Plasmodium falciparum PF3D7_0416800 (Small GTP-binding protein sar1) [Q8I1S0]

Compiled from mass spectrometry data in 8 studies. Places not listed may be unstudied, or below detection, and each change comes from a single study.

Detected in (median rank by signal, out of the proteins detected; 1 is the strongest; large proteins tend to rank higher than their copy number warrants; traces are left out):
asexual blood stage (Plasmodium falciparum with Homo sapiens) — no. 150 of 5900 (1 study)
gametocytes — no. 150 of 4300 (1 study)
cultured cells — no. 200 of 3500 (3 studies, 81 to 270)
cultured cells (Plasmodium falciparum with Homo sapiens) — no. 220 of 2500 (1 study)
stage V gametocytes — no. 380 of 2300 (1 study)

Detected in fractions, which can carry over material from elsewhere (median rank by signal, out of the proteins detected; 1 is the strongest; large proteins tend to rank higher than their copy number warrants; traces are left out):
gametocytes, 45-60% sucrose fraction — no. 150 of 1700 (1 study)
gametocytes, 35-45% sucrose fraction — no. 170 of 1700 (1 study)
gametocytes, 25-35% sucrose fraction — no. 170 of 1600 (1 study)

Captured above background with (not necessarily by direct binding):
probe 1590 pull-down vs DMSO control [probe pull-downs from saponin-freed Plasmodium falciparum 3D7 blood-stage parasites]: 3.4× (n=3)